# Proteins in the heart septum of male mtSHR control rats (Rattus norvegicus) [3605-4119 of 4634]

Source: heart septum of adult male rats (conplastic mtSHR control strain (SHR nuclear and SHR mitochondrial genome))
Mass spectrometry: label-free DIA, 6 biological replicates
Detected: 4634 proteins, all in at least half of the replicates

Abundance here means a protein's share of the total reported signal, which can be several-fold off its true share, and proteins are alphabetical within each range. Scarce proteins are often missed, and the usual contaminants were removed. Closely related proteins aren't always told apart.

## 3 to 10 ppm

| Gene | Description |
| --- | --- |
| Abi3bp | ABI family member 3 binding protein |
| Acsl4 | Long-chain-fatty-acid--CoA ligase 4 |
| Ado | 2-aminoethanethiol dioxygenase |
| Agps | Alkyldihydroxyacetonephosphate synthase, peroxisomal |
| Aldoc | Fructose-bisphosphate aldolase C |
| Ano6 | Anoctamin |
| Apoa2 | Apolipoprotein A-II |
| Arhgap10 | Rho GTPase activating protein 10 |
| Armc8 | Armadillo repeat-containing protein 8 |
| Arsl | Arylsulfatase E |
| Atp1a3 | Sodium/potassium-transporting ATPase subunit alpha-3 |
| Atp5mc1 | ATP synthase F(0) complex subunit C1, mitochondrial |
| Aup1 | Lipid droplet-regulating VLDL assembly factor AUP1 |
| Aven | Apoptosis and caspase activation inhibitor |
| Bccip | BRCA2 and CDKN1A interacting protein |
| Bnip2 | BCL2 interacting protein 2 |
| Btnl9 | Butyrophilin-like 9 |
| Bud31 | Protein BUD31 homolog |
| C1h11orf58 | Small acidic protein |
| C1qtnf9 | C1q and TNF related 9 |
| C1s | Complement C1s subcomponent |
| Cadps | Calcium-dependent secretion activator 1 |
| Camk2a | Calcium/calmodulin-dependent protein kinase type II subunit alpha |
| Cbx5 | Cbx5 protein |
| Ccdc115 | Coiled-coil domain containing 115 |
| Cend1 | Cell cycle exit and neuronal differentiation protein 1 |
| Cert1 | Ceramide transfer protein |
| Chid1 | Chitinase domain-containing protein 1 |
| Cobll1 | Cordon-bleu WH2 repeat protein-like 1 |
| Cog2 | Conserved oligomeric Golgi complex subunit 2 |
| Commd5 | COMM domain-containing protein 5 |
| Csk | Tyrosine-protein kinase CSK |
| Csnk1g2/Csnk1g3 | Casein kinase I isoform gamma-2 |
| Cul4b | Cullin 4B |
| Cyp4v2 | Cytochrome P450 4V2 |
| Dab2 | Disabled homolog 2 |
| Ddc | Aromatic-L-amino-acid decarboxylase |
| Dennd1b | DENN domain containing 1B |
| Dennd4c | DENN domain containing 4C |
| Deptor | DEP domain containing MTOR-interacting protein |
| Dgkz | Diacylglycerol kinase zeta |
| Dhx30 | ATP-dependent RNA helicase DHX30 |
| Dip2b | Disco-interacting protein 2 homolog B |
| Dnaaf5 | Dynein, axonemal, assembly factor 5 |
| Dnajb12 | DnaJ heat shock protein family (Hsp40) member B12 |
| Dnajb5 | DnaJ heat shock protein family (Hsp40) member B5 |
| Dnajc10 | DnaJ homolog subfamily C member 10 |
| Dnajc5 | DnaJ homolog subfamily C member 5 |
| Dnajc8 | DnaJ homolog subfamily C member 8 |
| Dock7 | Dedicator of cytokinesis 7 |
| Dohh | Deoxyhypusine hydroxylase |
| Dyrk1a | Dual specificity tyrosine-phosphorylation-regulated kinase 1A |
| Eefsec | Eefsec protein |
| Eepd1 | Endonuclease/exonuclease/phosphatase family domain-containing protein 1 |
| Eif2b2 | Translation initiation factor eIF2B subunit beta |
| Eif2d | Eukaryotic translation initiation factor 2D |
| Engase | mannosyl-glycoprotein endo-beta-N-acetylglucosaminidase |
| Enpp3 | Ectonucleotide pyrophosphatase/phosphodiesterase family member 3 |
| ENSRNOG00000069392 | dihydrolipoyl dehydrogenase |
| Epn2 | Epsin-2 |
| Exoc3l4 | Exocyst complex component 3-like 4 |
| Exoc8 | Exocyst complex component 8 |
| Exosc6 | Exosome component 6 |
| Fam120b | Family with sequence similarity 120B |
| Fam3c | Protein FAM3C |
| Fbln2 | Fibulin 2 |
| Fcho2 | F-BAR domain only protein 2 |
| Fto | Alpha-ketoglutarate-dependent dioxygenase FTO |
| Fyn | Tyrosine-protein kinase Fyn |
| Gabpa | GA binding protein transcription factor subunit alpha |
| Gbf1 | Golgi brefeldin A resistant guanine nucleotide exchange factor 1 |
| Gca | Grancalcin |
| Gclm | Glutamate--cysteine ligase regulatory subunit |
| Gde1 | Glycerophosphodiester phosphodiesterase 1 |
| Gdpgp1 | GDP-D-glucose phosphorylase 1 |
| Gfpt1 | Glutamine--fructose-6-phosphate aminotransferase [isomerizing] 1 |
| Gga2 | Golgi associated, gamma adaptin ear containing, ARF binding protein 2 |
| Ggt5 | Glutathione hydrolase 5 proenzyme |
| Gipc1 | PDZ domain-containing protein GIPC1 |
| Glipr2 | GLI pathogenesis-related 2 |
| Gm56451 | Predicted gene, 56451 |
| Golm1 | Golgi membrane protein 1 |
| Gucy1b1 | Guanylate cyclase soluble subunit beta-1 |
| H6pd | Hexose-6-phosphate dehydrogenase (glucose 1-dehydrogenase) |
| Hacd3 | Very-long-chain (3R)-3-hydroxyacyl-CoA dehydratase |
| Homer2 | Homer protein homolog 2 |
| Hpdl | 4-hydroxyphenylpyruvate dioxygenase-like protein |
| Ifit2 | Interferon-induced protein with tetratricopeptide repeats 2 |
| Igfbp7 | Insulin-like growth factor binding protein 7 |
| Inpp5j | Phosphatidylinositol 4,5-bisphosphate 5-phosphatase A |
| Ipo8 | Importin 8 |
| Irf2bp2 | Interferon regulatory factor 2 binding protein 2 |
| Itfg1 | T-cell immunomodulatory protein |
| Itm2b | Integral membrane protein 2B |
| Itpkb | Inositol-trisphosphate 3-kinase B |
| Kif13a | Kinesin family member 13A |
| Lipt1 | Lipoyltransferase 1 |
| Lmod3 | Leiomodin 3 |
| LOC100363522 | Ig-like domain-containing protein |
| LOC103694176 | 60 kDa heat shock protein, mitochondrial |
| Lsm6 | LSM6 homolog, U6 small nuclear RNA and mRNA degradation associated |
| Lsp1 | Lymphocyte-specific protein 1 |
| Ltbp1 | Latent-transforming growth factor beta-binding protein 1 |
| Maea | E3 ubiquitin-protein transferase MAEA |
| Map6 | Microtubule-associated protein 6 |
| Mbl1 | Mannose-binding protein A |
| Mfsd1 | Major facilitator superfamily domain-containing protein 1 |
| Mmgt1 | ER membrane protein complex subunit 5 |
| Mocs2 | Molybdopterin synthase catalytic subunit |
| Mrm3 | Mitochondrial rRNA methyltransferase 3 |
| Mrpl11 | Large ribosomal subunit protein uL11m |
| Mtmr6 | Phosphatidylinositol-3,5-bisphosphate 3-phosphatase MTMR6 |
| Naa35 | N-alpha-acetyltransferase 35, NatC auxiliary subunit |
| Nefl | Neurofilament light polypeptide |
| Nemf | Nuclear export mediator factor |
| Nfkb2 | Nuclear factor kappa B subunit 2 |
| Nherf1 | Na(+)/H(+) exchange regulatory cofactor NHE-RF1 |
| Nhlrc1 | E3 ubiquitin-protein ligase NHLRC1 |
| Nmral1 | NmrA-like family domain-containing protein 1 |
| Nubp2 | Cytosolic Fe-S cluster assembly factor NUBP2 |
| Nufip2 | Nuclear FMR1 interacting protein 2 |
| Nup62 | Nuclear pore glycoprotein p62 |
| Pafah1b3 | Platelet-activating factor acetylhydrolase IB subunit alpha1 |
| Pdp2 | [Pyruvate dehydrogenase [acetyl-transferring]]-phosphatase 2, mitochondrial |
| Pdss2 | All trans-polyprenyl-diphosphate synthase PDSS2 |
| Pex1 | Peroxisomal ATPase PEX1 |
| Pex16 | Peroxisomal membrane protein PEX16 |
| Pex3 | Peroxisomal biogenesis factor 3 |
| Pgam5 | Serine/threonine-protein phosphatase PGAM5, mitochondrial |
| Phf11 | PHD finger protein 11 |
| Pik3c3 | Phosphatidylinositol 3-kinase catalytic subunit type 3 |
| Pla2g2a | Phospholipase A2, membrane associated |
| Plcg1 | 1-phosphatidylinositol 4,5-bisphosphate phosphodiesterase gamma-1 |
| Pld3 | 5'-3' exonuclease PLD3 |
| Pml | PML nuclear body scaffold |
| Polr2h | DNA-directed RNA polymerases I, II, and III subunit RPABC3 |
| Pon2 | Serum paraoxonase/arylesterase 2 |
| Ppp4c | Serine/threonine-protein phosphatase 4 catalytic subunit |
| Prdx4 | Peroxiredoxin-4 |
| Prkab2 | 5'-AMP-activated protein kinase subunit beta-2 |
| Prkce | Protein kinase C epsilon type |
| Prpf3 | U4/U6 small nuclear ribonucleoprotein Prp3 |
| Psme4 | Proteasome activator subunit 4 |
| Ptbp2 | Polypyrimidine tract-binding protein 2 |
| Ptpn6 | Tyrosine-protein phosphatase non-receptor type 6 |
| Pum1 | Pumilio homolog 1 |
| Pxk | PX domain-containing protein kinase-like protein |
| Rab27a | Ras-related protein Rab-27A |
| Rab28 | Ras-related protein Rab-28 |
| Ralgdsl2 | Ral guanine nucleotide dissociation stimulator-like 2 |
| Rbck1 | RanBP-type and C3HC4-type zinc finger-containing protein 1 |
| Rbmx | RNA-binding motif protein, X chromosome |
| Rcc2 | Regulator of chromosome condensation 2 |
| Rcn2 | Reticulocalbin-2 |
| Rdh11 | NADP-retinol dehydrogenase |
| Recql | ATP-dependent DNA helicase Q1 |
| Rgma | Repulsive guidance molecule BMP co-receptor a |
| Rgn | Regucalcin |
| Rmdn3 | Regulator of microtubule dynamics protein 3 |
| Rnmt | mRNA cap guanine-N(7) methyltransferase |
| Rpa2 | Replication protein A 32 kDa subunit |
| Rpe | Ribulose-phosphate 3-epimerase |
| Rprd1b | Regulation of nuclear pre-mRNA domain-containing protein |
| Rps6ka5 | Ribosomal protein S6 kinase |
| Rps6kb1 | Ribosomal protein S6 kinase beta-1 |
| Rxra | Retinoic acid receptor RXR-alpha |
| Scly | Selenocysteine lyase |
| Sec31b | SEC31 homolog B, COPII coat complex component |
| Selenos | Selenoprotein S |
| Sema4b | Semaphorin 4B |
| Serinc1 | Serine incorporator 1 |
| Sesn1 | Sestrin 1 |
| Shank3 | SH3 and multiple ankyrin repeat domains protein 3 |
| Sil1 | Nucleotide exchange factor SIL1 |
| Sirpa | Tyrosine-protein phosphatase non-receptor type substrate 1 |
| Slain2 | SLAIN motif family, member 2 |
| Slc20a2 | Sodium-dependent phosphate transporter 2 |
| Slc25a25 | Mitochondrial adenyl nucleotide antiporter SLC25A25 |
| Slc25a36l1 | Solute carrier family 25 (pyrimidine nucleotide carrier ), member 36-like 1 |
| Slc25a40 | Mitochondrial glutathione transporter SLC25A40 |
| Slc29a1 | Equilibrative nucleoside transporter 1 |
| Slc43a1 | Solute carrier family 43 member 1 |
| Slc44a1 | Choline transporter-like protein 1 |
| Slc4a3 | Anion exchange protein 3 |
| Slc9a1 | Sodium/hydrogen exchanger 1 |
| Smarce1 | SWI/SNF-related matrix-associated actin-dependent regulator of chromatin subfamily E member 1 |
| Smpdl3a | Cyclic GMP-AMP phosphodiesterase SMPDL3A |
| Snap29 | Synaptosomal-associated protein 29 |
| Sod3 | Extracellular superoxide dismutase [Cu-Zn] |
| Son | SON DNA and RNA binding protein |
| Sphk2 | Sphingosine kinase 2 |
| Spryd7 | SPRY domain-containing protein 7 |
| Srgap2 | SLIT-ROBO Rho GTPase-activating protein 2 |
| Ssrp1 | FACT complex subunit SSRP1 |
| Stat2 | Signal transducer and activator of transcription |
| Supt16h | FACT complex subunit |
| Tacc1 | Transforming, acidic coiled-coil containing protein 1 |
| Taok1 | Serine/threonine-protein kinase TAO1 |
| Tapt1 | Transmembrane anterior posterior transformation 1 |
| Tbc1d22a | TBC1 domain family, member 22a |
| Tcaim | T-cell activation inhibitor, mitochondrial |
| Tead1 | TEA domain transcription factor 1 |
| Tfb2m | Dimethyladenosine transferase 2, mitochondrial |
| Thoc3 | THO complex 3 |
| Thoc6 | THO complex subunit 6 homolog |
| Timp3 | Metalloproteinase inhibitor 3 |
| Tmem106b | Transmembrane protein 106B |
| Tmem201 | Transmembrane protein 201 |
| Tmem245 | Transmembrane protein 245 |
| Tmem30a | Cell cycle control protein 50A |
| Tnni1 | Troponin I, slow skeletal muscle |
| Tor1a | Torsin-1A |
| Tprkb | EKC/KEOPS complex subunit Tprkb |
| Triap1 | TP53 regulated inhibitor of apoptosis 1 |
| Trim5 | Tripartite motif-containing protein 5 |
| Trmt1 | tRNA (guanine(26)-N(2))-dimethyltransferase |
| Ttc39b | Tetratricopeptide repeat protein 39B |
| Ttc39c | Tetratricopeptide repeat protein 39C |
| Ttc7b | Tetratricopeptide repeat domain 7B |
| Txndc15 | Thioredoxin domain-containing protein 15 |
| Ubfd1 | Ubiquitin family domain containing 1 |
| Ubl7 | Ubiquitin-like 7 |
| Ublcp1 | Ubiquitin-like domain-containing CTD phosphatase 1 |
| Ubr2 | E3 ubiquitin-protein ligase |
| Ubxn4 | UBX domain-containing protein 4 |
| Uchl5 | Ubiquitin carboxyl-terminal hydrolase |
| Usp13 | Ubiquitin carboxyl-terminal hydrolase |
| Vamp4 | Vesicle-associated membrane protein 4 |
| Vps16 | Vacuolar protein sorting-associated protein 16 homolog |
| Vps26c | VPS26 endosomal protein sorting factor C |
| Vps33b | Vacuolar protein sorting-associated protein 33B |
| Vps37b | VPS37B subunit of ESCRT-I |
| Vps41 | Vacuolar protein sorting-associated protein 41 homolog |
| Vps52 | Vacuolar protein sorting-associated protein 52 homolog |
| Vps53 | Vacuolar protein sorting-associated protein 53 homolog |
| Washc2 | WASH complex subunit 2 |
| Wasl | Actin nucleation-promoting factor WASL |
| Wdr45b | WD repeat domain phosphoinositide-interacting protein 3 |
| Wdr91 | WD repeat-containing protein 91 |
| Yipf3 | Protein YIPF3 |
| Zfp512 | Zinc finger protein 512 |
| Zfpl1 | Zinc finger protein-like 1 |
| Zpr1 | ZPR1 zinc finger |

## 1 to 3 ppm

| Symbol | Protein |
| --- | --- |
| Abr | Active breakpoint cluster region-related protein |
| Acap2 | Arf-GAP with coiled-coil, ANK repeat and PH domain-containing protein 2 |
| Acp2 | Lysosomal acid phosphatase |
| Acss3 | Acyl-CoA synthetase short-chain family member 3, mitochondrial |
| Acy3 | N-acyl-aromatic-L-amino acid amidohydrolase (carboxylate-forming) |
| Adh1 | Alcohol dehydrogenase 1 |
| Akap9 | A-kinase anchoring protein 9 |
| Akr1c19 | Aldo-keto reductase family 1, member C19 |
| Alcam | CD166 antigen |
| Aldh18a1 | Delta-1-pyrroline-5-carboxylate synthase |
| Ankhd1 | Eukaryotic translation initiation factor 4E binding protein 3 |
| Ankrd44 | Ankyrin repeat domain 44 |
| Ap1s1 | AP complex subunit sigma |
| Ap3m2 | AP-3 complex subunit mu-2 |
| Apon | Apolipoprotein N |
| Appl2 | DCC-interacting protein 13-beta |
| Arap1 | ArfGAP with RhoGAP domain, ankyrin repeat and PH domain 1 |
| Arfgef1 | Brefeldin A-inhibited guanine nucleotide-exchange protein 1 |
| Arhgef10l | Rho guanine nucleotide exchange factor 10 like |
| Arhgef12 | Rho guanine nucleotide exchange factor 12 |
| Arhgef2 | Rho guanine nucleotide exchange factor 2 |
| Arl6 | ADP-ribosylation factor-like protein 6 |
| Atg3 | Ubiquitin-like-conjugating enzyme ATG3 |
| Atg5 | Autophagy protein 5 |
| Atp8a1 | Phospholipid-transporting ATPase |
| Baiap2 | BAR/IMD domain-containing adapter protein 2 |
| Bcas3 | BCAS3, microtubule associated cell migration factor |
| Bin2 | Bridging integrator 2 |
| Bloc1s4 | Biogenesis of lysosomal organelles complex 1 subunit 4 |
| Borcs7 | BLOC-1-related complex subunit 7 |
| Bst1 | ADP-ribosyl cyclase/cyclic ADP-ribose hydrolase 2 |
| C1r | complement subcomponent C1r |
| Calcoco1 | Calcium-binding and coiled-coil domain-containing protein 1 |
| Casp1 | Caspase-1 |
| Casp9 | Caspase-9 |
| Ccar1 | Cell division cycle and apoptosis regulator 1 |
| Ccdc50 | Coiled-coil domain-containing protein 50 |
| Ccn2 | CCN family member 2 |
| Ccz1 | CCZ1 homolog B, vacuolar protein trafficking and biogenesis associated |
| Cd82 | CD82 antigen |
| Cdk16 | Cyclin-dependent kinase 16 |
| Cdk5 | Cyclin-dependent kinase 5 |
| Cdk6 | Cyclin-dependent kinase 6 |
| Cep131 | Centrosomal protein 131 |
| Cfdp1 | Craniofacial development protein 1 |
| Chchd5 | Coiled-coil-helix-coiled-coil-helix domain containing 5 |
| Chd6 | Chromodomain-helicase-DNA-binding protein 6 |
| Cherp | Calcium homeostasis endoplasmic reticulum protein |
| Cilp | Cartilage intermediate layer protein |
| Cnn1 | Calponin-1 |
| Cog3 | Conserved oligomeric Golgi complex subunit 3 |
| Cog4 | Conserved oligomeric Golgi complex subunit 4 |
| Cog8 | Conserved oligomeric Golgi complex subunit 8 |
| Colec12 | Collectin-12 |
| Copz2 | Coatomer subunit zeta |
| Cpsf3 | Cleavage and polyadenylation specific factor 3 |
| Crnkl1 | Crooked neck-like protein 1 |
| Cstf2 | Cleavage stimulation factor, 3' pre-RNA subunit 2 |
| Cstf3 | Cleavage stimulation factor subunit 3 |
| Ctr9 | CTR9 homolog, Paf1/RNA polymerase II complex component |
| Cux1-ps1 | Protein CASP |
| Cyp20a1 | Cytochrome P450 20A1 |
| Dcaf7 | DDB1 and CUL4 associated factor 7 |
| Dis3l2 | DIS3-like exonuclease 2 |
| Dus3l | tRNA-dihydrouridine(47) synthase [NAD(P)(+)]-like |
| Dym | Dymeclin |
| Efnb3 | Ephrin B3 |
| Eif2b1 | Translation initiation factor eIF2B subunit alpha |
| Eif4ebp1 | Eukaryotic translation initiation factor 4E-binding protein 1 |
| Elac2 | Zinc phosphodiesterase ELAC protein 2 |
| ENSRNOG00000068788 | Pyruvate kinase |
| ENSRNOG00000070933 | Ig-like domain-containing protein |
| Epn3 | Epsin-3 |
| Exoc1 | Exocyst complex component 1 |
| Exog | Exo/endonuclease G |
| F11r | Junctional adhesion molecule A |
| Fah | Fumarylacetoacetase |
| Fam114a1 | Family with sequence similarity 114, member A1 |
| Fam20b | FAM20B, glycosaminoglycan xylosylkinase |
| Fasn | Fatty acid synthase |
| Fbxo4 | F-box protein 4 |
| Fhip1b | FHF complex subunit HOOK-interacting protein 1B |
| Fitm2 | Fat storage-inducing transmembrane protein 2 |
| Fkbp15 | peptidylprolyl isomerase |
| Flt1 | Vascular endothelial growth factor receptor 1 |
| Fmo3 | Flavin-containing monooxygenase 3 |
| Fmod | Fibromodulin |
| Frg1l1 | FSHD region gene 1-like 1 |
| Fryl | FRY like transcription coactivator |
| Fsd1l | Fibronectin type III and SPRY domain containing 1-like |
| Gatd1 | Glutamine amidotransferase-like class 1 domain-containing protein 1 |
| Get4 | Guided entry of tail-anchored proteins factor 4 |
| Gigyf2 | GRB10 interacting GYF protein 2 |
| Gimap8 | GTPase IMAP family member 8 |
| Gimap9 | GIMAP9 |
| Gla | Alpha-galactosidase |
| Glyr1 | Cytokine-like nuclear factor N-PAC |
| Gpc6 | Glypican 6 |
| Gucy1a1 | Guanylate cyclase soluble subunit alpha-1 |
| Hacl1 | 2-hydroxyacyl-CoA lyase 1 |
| Hbe1l-ps1 | Globin family profile domain-containing protein |
| Heatr3 | HEAT repeat containing 3 |
| Hnrnpul1 | Heterogeneous nuclear ribonucleoprotein U-like 1 |
| Htatip2 | Protein HTATIP2 |
| Htatsf1 | HIV-1 Tat specific factor 1 |
| Icoslg | Inducible T-cell co-stimulator ligand |
| Igfbp5 | Insulin-like growth factor-binding protein 5 |
| Ik | Protein Red |
| Ikbkb | Inhibitor of nuclear factor kappa-B kinase subunit beta |
| Iqsec1 | IQ motif and SEC7 domain-containing protein 1 |
| Irak1 | Interleukin-1 receptor-associated kinase 1 |
| Itgb3 | Integrin beta-3 |
| Kcmf1 | E3 ubiquitin-protein ligase KCMF1 |
| Kctd12b | Similar to potassium channel tetramerisation domain containing 12b |
| Kifbp | KIF-binding protein |
| Larp4 | La ribonucleoprotein 4 |
| Lig3 | DNA ligase |
| Lman2l | Lectin, mannose-binding 2-like |
| Lrrc40 | Leucine rich repeat containing 40 |
| Lrrc8a | Volume-regulated anion channel subunit LRRC8A |
| Lrrc8c | Volume-regulated anion channel subunit LRRC8C |
| Lrrfip1 | Leucine-rich repeat flightless-interacting protein 1 |
| Lxn | Latexin |
| Maf1 | Repressor of RNA polymerase III transcription MAF1 homolog |
| Man1a2 | alpha-1,2-Mannosidase |
| Mark2 | Serine/threonine-protein kinase MARK2 |
| Masp1 | Mannan-binding lectin serine protease 1 |
| Mdk | Midkine |
| Me2 | Malic enzyme |
| Metap1d | Methionine aminopeptidase |
| Mettl13 | EEF1A lysine and N-terminal methyltransferase |
| Mettl15 | Methyltransferase like 15 |
| Mettl17 | Methyltransferase like 17 |
| Mief2 | Mitochondrial elongation factor 2 |
| Mindy1 | Ubiquitin carboxyl-terminal hydrolase MINDY-1 |
| Mink1 | Misshapen-like kinase 1 |
| Mios | Meiosis regulator for oocyte development |
| Mknk1 | MAP kinase-interacting serine/threonine-protein kinase 1 |
| Mrc2 | C-type mannose receptor 2 |
| Mrpl30 | Large ribosomal subunit protein uL30m |
| Mta2 | Metastasis associated 1 family, member 2 |
| Mtg1 | Mitochondrial GTPase 1 |
| Mtmr1 | Phosphatidylinositol-3,5-bisphosphate 3-phosphatase |
| Mtr | Methionine synthase |
| Mtus2 | Microtubule associated scaffold protein 2 |
| Nasp | Nuclear autoantigenic sperm protein |
| Nck2 | Cytoplasmic protein |
| Nde1 | Nuclear distribution protein nudE homolog 1 |
| Nectin2 | Nectin cell adhesion molecule 2 |
| Nif3l1 | NIF3-like protein 1 |
| Nmd3 | 60S ribosomal export protein NMD3 |
| Nova2 | NOVA alternative splicing regulator 2 |
| Nt5m | 5',3'-nucleotidase, mitochondrial |
| Nup133 | Nucleoporin 133 |
| Nup85 | Nuclear pore complex protein Nup85 |
| Nup88 | Nuclear pore complex protein Nup88 |
| Ogfr | Opioid growth factor receptor |
| Optn | Optineurin |
| Osbpl3 | Oxysterol-binding protein |
| P4ha1 | Prolyl 4-hydroxylase subunit alpha-1 |
| Pank1 | Pantothenate kinase 1 |
| Pard3b | Par-3 family cell polarity regulator beta |
| Parp9 | Poly (ADP-ribose) polymerase family, member 9 |
| Patj | InaD-like protein |
| Pcnp | PEST proteolytic signal-containing nuclear protein |
| Pdia5 | Protein disulfide-isomerase A5 |
| Pdxk | Pyridoxal kinase |
| Pex14 | Peroxisomal membrane protein PEX14 |
| Pigt | Phosphatidylinositol glycan anchor biosynthesis, class T |
| Pkp4 | Plakophilin 4 |
| Pla2g6 | 85/88 kDa calcium-independent phospholipase A2 |
| Plekha2 | Pleckstrin homology domain containing A2 |
| Plod3 | Multifunctional procollagen lysine hydroxylase and glycosyltransferase LH3 |
| Plrg1 | Pleiotropic regulator 1 |
| Polr2g | DNA-directed RNA polymerase II subunit RPB7 |
| Ppic | Peptidyl-prolyl cis-trans isomerase |
| Ppig | Peptidyl-prolyl cis-trans isomerase G |
| Ppp1r11 | E3 ubiquitin-protein ligase PPP1R11 |
| Ppp1r14b | Protein phosphatase 1 regulatory subunit 14B |
| Ppp3cc | Serine/threonine-protein phosphatase |
| Prmt9 | Protein arginine methyltransferase 9 |
| Prpf4 | Pre-mRNA processing factor 4 |
| Prpf40a | Pre-mRNA processing factor 40 homolog A |
| Prrc2a | Protein PRRC2A |
| Ptpra | Receptor-type tyrosine-protein phosphatase alpha |
| Ptprs | Receptor-type tyrosine-protein phosphatase S |
| Rab31 | Ras-related protein Rab-31 |
| Rab3gap1 | Rab3 GTPase-activating protein catalytic subunit |
| Rab9a | Ras-related protein Rab-9A |
| Rabgap1l | RAB GTPase activating protein 1-like |
| Ranbp10 | RAN binding protein 10 |
| Rarres2 | Retinoic acid receptor responder protein 2 |
| Rbm17 | Splicing factor 45 |
| Rbm22 | Pre-mRNA-splicing factor RBM22 |
| Rcn3 | Reticulocalbin-3 |
| Ric8a | Chaperone Ric-8A |
| Rida | 2-iminobutanoate/2-iminopropanoate deaminase |
| Rint1 | RAD50 interactor 1 |
| Ripor1 | Rho family-interacting cell polarization regulator 1 |
| Rnf31 | RBR-type E3 ubiquitin transferase |
| Rpusd4 | Pseudouridylate synthase RPUSD4, mitochondrial |
| S100a1 | Protein S100-A1 |
| Scrib | Scribble planar cell polarity protein |
| Scrn1 | Secernin-1 |
| Septin5 | Septin-5 |
| Sestd1 | SEC14 and spectrin domain containing 1 |
| Sfr1 | Swi5-dependent recombination DNA repair protein 1 homolog |
| Sgce | Epsilon-sarcoglycan |
| Sh3bgrl2 | SH3 domain-binding glutamic acid-rich-like protein |
| Smad4 | Mothers against decapentaplegic homolog 4 |
| Smpd2 | Sphingomyelin phosphodiesterase 2 |
| Smpd4 | Sphingomyelin phosphodiesterase 4 |
| Smpdl3b | Acid sphingomyelinase-like phosphodiesterase |
| Sms-ps2 | Spermine synthase, pseudogene 1 |
| Snca | Alpha-synuclein |
| Snw1 | SNW domain-containing protein 1 |
| Snx18 | Sorting nexin |
| Snx4 | Sorting nexin 4 |
| Spag7 | Sperm-associated antigen 7 |
| Sparcl1 | SPARC-like protein 1 |
| Srp14 | Signal recognition particle 14 kDa protein |
| Srpk3 | non-specific serine/threonine protein kinase |
| Stab1 | Stabilin 1 |
| Stag2 | Cohesin subunit SA |
| Stam2 | Signal transducing adapter molecule 2 |
| Stat6 | Signal transducer and activator of transcription |
| Stx17 | Syntaxin-17 |
| Stx18 | Syntaxin-18 |
| Stx6 | Syntaxin-6 |
| Sumo2 | Small ubiquitin-related modifier 2 |
| Tbc1d10b | TBC1 domain family, member 10b |
| Tbcel | Tubulin-specific chaperone cofactor E-like protein |
| Tgfb2 | Transforming growth factor beta-2 proprotein |
| Thap11 | THAP domain-containing protein 11 |
| Thoc2 | THO complex subunit 2 |
| Thumpd1 | THUMP domain containing 1 |
| Tigar | Fructose-2,6-bisphosphatase TIGAR |
| Tnfaip8l2 | Tumor necrosis factor alpha-induced protein 8-like protein 2 |
| Top3b | DNA topoisomerase |
| Tp53i11 | Tumor protein p53-inducible protein 11 |
| Tp53rkb | non-specific serine/threonine protein kinase |
| Tpk1 | Thiamine pyrophosphokinase |
| Tra2b | Transformer-2 protein homolog beta |
| Trim21 | RING-type E3 ubiquitin transferase |
| Trim3 | Tripartite motif-containing protein 3 |
| Trip12 | E3 ubiquitin-protein ligase TRIP12 |
| Trip4 | Thyroid hormone receptor interactor 4 |
| Tsnax | Translin-associated protein X |
| Tubgcp2 | Gamma-tubulin complex component |
| Tubgcp3 | Gamma-tubulin complex component |
| Tulp3 | Tubby-like protein |
| Uba7 | E1 ubiquitin-activating enzyme |
| Ubqln4 | Ubiquilin 4 |
| Uckl1 | Uridine-cytidine kinase |
| Upf3b | UPF3B, regulator of nonsense mediated mRNA decay |
| Usp19 | Ubiquitin carboxyl-terminal hydrolase 19 |
| Usp25 | ubiquitinyl hydrolase 1 |
| Usp39 | ubiquitinyl hydrolase 1 |
| Usp8 | ubiquitinyl hydrolase 1 |
| Vps11 | Vacuolar protein sorting-associated protein 11 homolog |
| Vps39 | VPS39 subunit of HOPS complex |
| Washc3 | WASH complex subunit 3 |
| Washc4 | WASH complex subunit 4 |
| Wdr82 | WD repeat domain 82 |
| Wls | Protein wntless homolog |
| Xrcc1 | DNA repair protein XRCC1 |
| Xrn1 | 5'-3' exoribonuclease 1 |
| Ybx3 | Y-box-binding protein 3 |
| Zc3h18 | Zinc finger CCCH domain-containing protein 18 |
| Zc3hav1 | Zinc finger CCCH-type antiviral protein 1 |
| Zfp326 | DBIRD complex subunit ZNF326 |
| Zfyve16 | Zinc finger FYVE-type containing 16 |